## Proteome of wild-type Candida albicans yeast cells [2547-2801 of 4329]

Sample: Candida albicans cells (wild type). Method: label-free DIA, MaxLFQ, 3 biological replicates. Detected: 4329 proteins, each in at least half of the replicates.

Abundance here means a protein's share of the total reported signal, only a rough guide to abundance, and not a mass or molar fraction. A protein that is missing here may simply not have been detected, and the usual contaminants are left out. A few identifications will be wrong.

Spliceosomal protein DIB1 (CAALFM_C500920WA); 20 ppm
Oxidoreductase-like domain-containing protein (CAALFM_C401930CA); 20 ppm
Actin-like protein ARP6 (ARP6); 20 ppm
Zinc metalloprotease (VPS70); 20 ppm
proteasome endopeptidase complex (PUP1); 20 ppm
Protein YIP (CAALFM_C112920CA); 20 ppm
Mitochondrial genome maintenance protein MGM101 (MGM101); 20 ppm
NADH-ubiquinone oxidoreductase B12 subunit (CAALFM_C108930CA); 20 ppm
asparagine--tRNA ligase (CAALFM_C703640CA); 20 ppm
Spindle assembly checkpoint component MAD2 (MAD2); 20 ppm
DNL-type domain-containing protein (FMP28); 20 ppm
Vacuolar protein sorting-associated protein 27 (VPS27); 20 ppm
Cta1p (CTA1); 20 ppm
Dolichyl-phosphate-mannose--protein mannosyltransferase 6 (PMT6); 20 ppm
L-type lectin-like domain-containing protein (CAALFM_C207810WA); 20 ppm
2-aminoadipate transaminase (CAALFM_C600210WA); 20 ppm
TAFII55 protein conserved region domain-containing protein (CAALFM_C202500WA); 20 ppm
Golgi apparatus membrane protein TVP23 (TVP23); 20 ppm
Uncharacterized protein (CAALFM_C405160CA); 20 ppm
Glutamine amidotransferase subunit (CAALFM_C105930CA); 20 ppm
Ubiquitin-activating enzyme E1-like (UBA2); 20 ppm
DUF2433 domain-containing protein (CAALFM_C208910CA); 20 ppm
inorganic diphosphatase (CAALFM_C109440WA); 20 ppm
USP domain-containing protein (CAALFM_C112740WA); 20 ppm
Phosphate-sensing transcription factor (PHO4); 20 ppm
PH domain-containing protein (CAALFM_C111930WA); 20 ppm
Cdl1p (CDL1); 20 ppm
RNA-binding protein (LSM5); 20 ppm
F-box domain-containing protein (CAALFM_C704240CA); 20 ppm
Axl2p (AXL2); 20 ppm
Methyltransferase type 11 domain-containing protein (CAALFM_C301120WA); 20 ppm
Protein ILM1 (CAALFM_C103540CA); 20 ppm
Oye32p (OYE32); 20 ppm
Exm2p (EXM2); 20 ppm
Protein ARG5,6, mitochondrial (ARG5:6); 20 ppm
Phospholipid-transporting ATPase (DNF1); 20 ppm
Sulfhydryl oxidase (CAALFM_C701720WA); 20 ppm
Alpha/beta hydrolase (CAALFM_C100420WA); 20 ppm
Uncharacterized protein (CAALFM_C406470WA); 20 ppm
alpha-mannosidase (AMS1); 20 ppm
S-adenosylmethionine decarboxylase proenzyme (SPE2); 20 ppm
Mmc1 C-terminal domain-containing protein (CAALFM_C200590WA); 20 ppm
Transcriptional regulator GZF3 (GZF3); 20 ppm
Van1p (VAN1); 20 ppm
Cyclin-dependent kinases regulatory subunit (CKS1); 20 ppm
Protein farnesyltransferase/geranylgeranyltransferase type-1 subunit alpha (RAM2); 20 ppm
Pin4p (PIN4); 19 ppm
U4/U6-U5 snRNP complex subunit (CAALFM_C112670CA); 19 ppm
Cell cycle protein kinase DBF2 (DBF2); 19 ppm
mRNA splicing protein (PRP42); 19 ppm
Uncharacterized protein (CAALFM_C503300CA); 19 ppm
DUF155 domain-containing protein (CAALFM_C301190CA); 19 ppm
ATP-dependent kinase (CAALFM_CR09500CA); 19 ppm
Medium-chain fatty acid-CoA ligase (FAA21); 19 ppm
tRNA-5-taurinomethyluridine 2-sulfurtransferase (CAALFM_C114330WA); 19 ppm
Thymidylate kinase (CAALFM_C111790WA); 19 ppm
Uncharacterized protein (CAALFM_C209760WA); 19 ppm
ER membrane protein complex subunit 4 (CAALFM_C703980WA); 19 ppm
EKC/KEOPS complex subunit CGI121 (CGI121); 19 ppm
CWF19-like protein DRN1 (CAALFM_C102090CA); 19 ppm
Mitochondrial thiamine pyrophosphate carrier 1 (CAALFM_C209590CA); 19 ppm
GID7; 19 ppm
Alpha-1,2-mannosyltransferase MNN24 (MNN24); 19 ppm
Phosphotransferase (CAALFM_C402620CA); 19 ppm
Methyltransferase type 11 domain-containing protein (CAALFM_C104910CA); 19 ppm
ESCRT-III subunit protein (VPS2); 19 ppm
Ctf18p (CTF18); 19 ppm
Divalent metal ion transporter (SMF3); 19 ppm
Origin recognition complex subunit 1 (ORC1); 19 ppm
Oxidant-induced cell-cycle arrest protein 5 (GYP2); 19 ppm
Vam7p (CAALFM_C600240CA); 19 ppm
Pho86p (PHO86); 19 ppm
Phosphodiesterase (PDE2); 19 ppm
Rmp1p (RMP1); 19 ppm
Complex 1 LYR protein domain-containing protein (CAALFM_C401990WA); 19 ppm
Histone-binding protein (SET3); 19 ppm
Uncharacterized protein (CAALFM_C102890CA); 19 ppm, seen in 2 of 3
GTP-binding protein (CAALFM_CR03180WA); 19 ppm
N-acetylphosphatidylethanolamine-hydrolyzing phospholipase D (CAALFM_C100470CA); 19 ppm
Enoyl reductase (ER) domain-containing protein (CAALFM_C406710WA); 19 ppm
mRNA-binding U2 snRNP complex subunit (CAALFM_C403150WA); 19 ppm
Serine/threonine protein kinase (DUN1); 19 ppm
ethanolamine kinase (CAALFM_C701320WA); 19 ppm
U1 snRNP complex subunit (SNP1); 19 ppm
Protein NBA1 (CAALFM_C503170CA); 19 ppm
VID30(GID1); 19 ppm
Protein phosphatase (PTC8); 19 ppm
ZCF30; 19 ppm
Uncharacterized protein (CUB1); 19 ppm
Uncharacterized protein (CAALFM_C503440WA); 19 ppm
Glycerophosphodiester transporter GIT2 (GIT2); 19 ppm
Serine/threonine protein kinase (KSP1); 19 ppm
Lem3p (LEM3); 19 ppm
Mediator of RNA polymerase II transcription subunit 22 (SRB6); 19 ppm
Arf family guanine nucleotide exchange factor (CAALFM_C703480WA); 19 ppm
Uncharacterized protein (CAALFM_C306260CA); 19 ppm
Uncharacterized protein (CAALFM_CR08620CA); 19 ppm
Geranylgeranyl transferase type-2 subunit beta (BET2); 19 ppm
Early meiotic induction protein 1 (CAALFM_C205020WA); 19 ppm
Peroxisomal targeting signal receptor (PEX5); 19 ppm
Uncharacterized protein (CAALFM_C202260WA); 19 ppm
Uncharacterized protein (SEG1); 19 ppm
Protein-lysine N-methyltransferase (CAALFM_C114160WA); 19 ppm
ATP-dependent DNA helicase II subunit 2 (YKU80); 18 ppm
tRNA wybutosine-synthesizing protein 4 (PPM2); 18 ppm
Ebp7p (EBP7); 18 ppm
Adhesion and hyphal regulator 1 (AHR1); 18 ppm
Mannan endo-1,6-alpha-mannosidase DFG5 (DFG5); 18 ppm
beta-glucosidase (CAALFM_C301820WA); 18 ppm
Polynucleotide 5'-hydroxyl-kinase GRC3 (GRC3); 18 ppm
Ubiquitin carboxyl-terminal hydrolase (YUH2); 18 ppm
Serine/threonine-protein kinase CST20 (CST20); 18 ppm
Uncharacterized protein (CAALFM_C112370WA); 18 ppm
2-dehydropantoate 2-reductase (CAALFM_C505140WA); 18 ppm
Apyrase (CAALFM_C406230CA); 18 ppm
Pex11p (PEX11); 18 ppm
Golgi apparatus membrane protein TVP18 (TVP18); 18 ppm
Mediator of RNA polymerase II transcription subunit 17 (SRB4); 18 ppm
Small ribosomal subunit protein mS37 (CAALFM_C503290CA); 18 ppm
DNA repair protein (SMC6); 18 ppm
Probable kinetochore protein SPC24 (SPC24); 18 ppm
Uncharacterized protein (CAALFM_C106200WA); 18 ppm
DUF2470 domain-containing protein (CAALFM_CR05860WA); 18 ppm
Nitrogen permease regulating protein (NPR2); 18 ppm
Argininosuccinate lyase (ARG4); 18 ppm
Bromodomain associated domain-containing protein (CAALFM_CR03460WA); 18 ppm
U2 snRNP complex subunit (CAALFM_C206790WA); 18 ppm
Uncharacterized protein (CAALFM_C501070CA); 18 ppm
Inner kinetochore subunit MHF1 (MHF1); 18 ppm
Nonsense-mediated decay protein 4 (NMD4); 18 ppm
Uncharacterized protein (CAALFM_C500090CA); 18 ppm
Uncharacterized protein (CAALFM_C112110CA); 18 ppm
Transcriptional regulator IFH1 (IFH1); 18 ppm
Cation-transporting ATPase (CAALFM_C202490CA); 18 ppm
Ifa21p (IFA21); 18 ppm
Trs120p (CAALFM_CR10290CA); 18 ppm
Aminotransferase class I/classII large domain-containing protein (BNA32); 18 ppm
Protein CASP (CAALFM_C203800CA); 18 ppm
Transcription factor ROB1 (ROB1); 18 ppm
ATP-binding cassette long-chain fatty acid transporter (PXA2); 18 ppm
tRNA-dihydrouridine(16/17) synthase [NAD(P)(+)] (CAALFM_C209500WA); 18 ppm
Mto2p-binding domain-containing protein (SPC72); 18 ppm
Sec20p (SEC20); 18 ppm
Regulatory protein MIG1 (MIG2); 18 ppm
Uncharacterized protein (CAALFM_C112250CA); 18 ppm
mRNA 3'-end-processing protein YTH1 (YTH1); 18 ppm
Fgr39p (FGR39); 18 ppm
Histone acetyltransferase (NGG1); 18 ppm
CBK1 kinase activator protein MOB2 (MOB2); 18 ppm
Lysophospholipase NTE1 (NTE1); 18 ppm
Inositol phosphorylceramide synthase regulatory subunit KEI1 (CAALFM_C110960WA); 18 ppm
Histone deacetylase complex subunit SAP30 Sin3 binding domain-containing protein (CAALFM_C503560WA); 18 ppm
Dynein heavy chain, cytoplasmic (DYN1); 18 ppm
ABC transporter domain-containing protein (CAALFM_C406910WA); 18 ppm
Exocyst complex component EXO84 (EXO84); 18 ppm
Probable circularly permuted 1,3-beta-glucanase TOS1 (TOS1); 18 ppm
Uncharacterized protein (CAALFM_CR08710WA); 18 ppm
Signal peptidase complex subunit 2 (SPC2); 18 ppm
Sphingoid long-chain base transporter RSB1 (RTA2); 17 ppm
Helicase (CAALFM_C306830CA); 17 ppm
Uncharacterized protein (CAALFM_C106560WA); 17 ppm
Pre-mRNA-splicing factor CWC25 (CWC25); 17 ppm
Zinc metalloprotease (CAALFM_C400070CA); 17 ppm
Adenylate cyclase (CYR1); 17 ppm
Dolichyl-diphosphooligosaccharide--protein glycotransferase (CAALFM_C306410CA); 17 ppm
GPI inositol-deacylase (BST1); 17 ppm
tRNA A64-2'-O-ribosylphosphate transferase (RIT1); 17 ppm
Glutathione peroxidase-like peroxiredoxin GPX3 (GPX3); 17 ppm
Ribosomal RNA-processing protein 41 (CAALFM_C402090CA); 17 ppm
mRNA 3'-end-processing protein RNA14 (RNA14); 17 ppm
Nuclear protein localization protein 4 (NPL4); 17 ppm
Secreted beta-glucosidase SIM1 (SIM1); 17 ppm
Transcription factor RBF1 (RBF1); 17 ppm
Peroxin-7 (PEX7); 17 ppm
Ribonuclease H (CAALFM_C603260WA); 17 ppm
chitin synthase (CHS2); 17 ppm
Cleavage polyadenylation factor subunit (CAALFM_C401650CA); 17 ppm
GPI mannosyltransferase 4 (SMP3); 17 ppm
Transcription initiation factor TFIID subunit 10 (TAF10); 17 ppm
Uncharacterized protein (CAALFM_CR09490WA); 17 ppm
PCI domain-containing protein (CAALFM_C100820WA); 17 ppm
non-specific serine/threonine protein kinase (CAALFM_CR06040WA); 17 ppm
Agp2p (AGP2); 17 ppm
Pyridoxamine 5'-phosphate oxidase Alr4036 family FMN-binding domain-containing protein (CAALFM_C703200CA); 17 ppm
Altered inheritance of mitochondria protein 11 (AIM11); 17 ppm
Uncharacterized protein (CAALFM_CR00160CA); 17 ppm
DNA repair protein RAD50 (RAD50); 17 ppm
Serine aminopeptidase S33 domain-containing protein (CAALFM_CR10500CA); 17 ppm
Glycosylphosphatidylinositol anchor biosynthesis protein 11 (GPI11); 17 ppm
DNA polymerase delta subunit 3 (POL32); 17 ppm
1-phosphatidylinositol-4-phosphate 5-kinase (MSS4); 17 ppm
TUG ubiquitin-like domain-containing protein (CAALFM_C209930WA); 17 ppm
Cyclin (CAALFM_C302720WA); 17 ppm
Structural maintenance of chromosomes protein (SMC4); 17 ppm
Mitochondrial fusion and transport protein UGO1 (CAALFM_C504170WA); 17 ppm
ATP-dependent permease (ADP1); 17 ppm
Respiratory growth induced protein 1 (RGI1); 17 ppm
Histone acetyltransferase type B catalytic subunit (HAT1); 17 ppm
NuA3 HAT complex component NTO1 (CAALFM_C304540CA); 17 ppm
Phosphatidate cytidylyltransferase, mitochondrial (PTH1); 17 ppm
Ats1p (ATS1); 17 ppm
Rtg3p (RTG3); 17 ppm
IMS import disulfide relay-system CHCH-CHCH-like Cx9C domain-containing protein (CAALFM_CR00340CA); 17 ppm
Kleisin alpha (MCD1); 17 ppm
ACB domain-containing protein (CAALFM_C302120WA); 17 ppm
Ndc10 domain-containing protein (CAALFM_C600290WA); 17 ppm
Ras family GTPase (TEM1); 17 ppm
Acid phosphatase (CAALFM_C307430WA); 17 ppm
Trafficking protein particle complex subunit (CAALFM_C102160WA); 17 ppm
Uncharacterized protein (CAALFM_CR08450CA); 17 ppm
Altered inheritance of mitochondria protein 23, mitochondrial (AIM23); 17 ppm
U1 small nuclear ribonucleoprotein component SNU71 (CAALFM_C501310WA); 17 ppm
Fcf2 pre-rRNA processing C-terminal domain-containing protein (CAALFM_C307800CA); 17 ppm
Trafficking protein particle complex subunit 11 domain-containing protein (CAALFM_C702560WA); 17 ppm
Sen15p (SEN15); 17 ppm
Golgi SNAP receptor complex member 1 (CAALFM_C701740CA); 17 ppm
Conserved oligomeric Golgi complex subunit 4 (COG4); 17 ppm
Derlin (CAALFM_C305110WA); 17 ppm
Protein BIG1 (BIG1); 17 ppm
Uncharacterized protein (CAALFM_C106440CA); 17 ppm
Ribonuclease P protein subunit (POP4); 17 ppm
Mitochondrial group I intron splicing factor CCM1 (PPR11); 17 ppm
Glucose N-acetyltransferase 1 (GNT1); 17 ppm
Uncharacterized protein (CAALFM_CR04390CA); 17 ppm
Transcription initiation factor TFIID subunit 13 (TAF19); 17 ppm
Transcription regulator LGE1 helical region domain-containing protein (CAALFM_CR06060WA); 17 ppm
FAD synthase (FAD1); 17 ppm
non-specific serine/threonine protein kinase (RIM15); 17 ppm
Rad60/SUMO-like domain-containing protein (CAALFM_C110910CA); 17 ppm
Peptide alpha-N-acetyltransferase subunit (NAT5); 17 ppm
Serine/threonine-protein phosphatase 2A 56 kDa regulatory subunit (RTS1); 17 ppm
Peroxisomal ATPase PEX1 (PEX1); 16 ppm
Inclusion body clearance protein IML2 (IML2); 16 ppm
Transcription factor TFIIIB subunit (CAALFM_CR01420WA); 16 ppm
Nucleolar protein Dnt1-like N-terminal domain-containing protein (CAALFM_C302760CA); 16 ppm
Pre-mRNA-splicing factor CLF1 (CLF1); 16 ppm
EKC/KEOPS complex subunit BUD32 (BUD32); 16 ppm
Chromatin modification-related protein (PHO23); 16 ppm
non-specific serine/threonine protein kinase (FRK1); 16 ppm
Vacuolar protein-sorting-associated protein 46 (CAALFM_C502830WA); 16 ppm
Uncharacterized protein (CAALFM_C110350CA); 16 ppm
histone acetyltransferase (SAS2); 16 ppm
Glucan endo-1,3-beta-D-glucosidase 1 (ENG1); 16 ppm
Uncharacterized protein (CAALFM_C207110CA); 16 ppm
Condensin complex subunit 2 (BRN1); 16 ppm
RNA polymerase II transcription factor B subunit 3 (TFB3); 16 ppm
non-specific serine/threonine protein kinase (HRK1); 16 ppm
Elongation of fatty acids protein (FEN1); 16 ppm
Bromo domain-containing protein (CAALFM_C703620CA); 16 ppm
Transcription initiation factor TFIID subunit 12 domain-containing protein (TAF12); 16 ppm
Ubiquinone biosynthesis protein COQ4, mitochondrial (COQ4); 16 ppm
Peroxin-3 (PEX3); 16 ppm
Uncharacterized protein (CAALFM_CR07690WA); 16 ppm
Uncharacterized protein (CAALFM_C206800CA); 16 ppm
non-specific serine/threonine protein kinase (SAK1); 16 ppm